APZ42_028863 (Cellular retinoic acid-binding protein 2) in Daphnia magna [A0A0P5DJW0]

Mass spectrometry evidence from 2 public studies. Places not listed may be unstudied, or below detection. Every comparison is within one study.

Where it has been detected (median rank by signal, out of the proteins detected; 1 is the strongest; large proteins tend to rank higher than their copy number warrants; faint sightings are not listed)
whole organism: #1200 of 2300 (1 study)
whole body: #2900 of 4400 (1 study)
gut: #3500 of 5000 (1 study)